Title: Free long-chain fatty acids in plasma of fat-deprived mice after phenylhydrazine

Adult C57BL/6 mice were fed a fatty acid deficient diet for 4 weeks and given a single 1 mg dose of phenylhydrazine. Plasma was taken three days later. Without dietary fat, mice must rely on fatty acids they make themselves or have stored, and essential fatty acid deficiency classically raises Mead acid (20:3 n-9). Phenylhydrazine causes hemolytic anemia and stress erythropoiesis. The aim was to find fatty acids that could act as natural ligands of the nuclear receptor RXRA.

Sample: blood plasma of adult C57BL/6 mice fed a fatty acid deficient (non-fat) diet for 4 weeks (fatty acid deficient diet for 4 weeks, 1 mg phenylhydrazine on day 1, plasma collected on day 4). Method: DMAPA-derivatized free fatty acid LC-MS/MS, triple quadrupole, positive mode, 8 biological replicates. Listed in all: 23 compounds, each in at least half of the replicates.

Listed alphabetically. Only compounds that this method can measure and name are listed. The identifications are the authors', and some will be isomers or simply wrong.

FA 18:3
FA 20:2
FA 20:3
FA 20:5
FA 22:0
FA 22:1
FA 22:2
FA 22:3
FA 22:4
FA 22:5
FA 22:6
FA 24:0
FA 24:1
FA 24:2
FA 24:3
FA 24:4
FA 24:5
FA 24:6
FA 26:0
FA 26:1
FA 26:2
FA 26:3
FA 26:4

The panel covers selected long and very-long-chain fatty acids and does not cover common plasma fatty acids.